# TIF34 Eukaryotic translation initiation factor 3 subunit I, Chaetomium thermophilum

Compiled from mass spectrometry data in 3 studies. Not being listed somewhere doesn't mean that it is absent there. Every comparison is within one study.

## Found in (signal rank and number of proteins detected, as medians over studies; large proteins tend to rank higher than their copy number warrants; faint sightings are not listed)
cultured cells  rank 510 of 5000 (1 study)
mycelium  rank 450 of 3700 (1 study)

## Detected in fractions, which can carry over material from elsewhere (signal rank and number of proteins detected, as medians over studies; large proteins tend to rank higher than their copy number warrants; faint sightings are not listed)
cultured cells, high-molecular-weight SEC fractions  rank 100 of 3000 (1 study)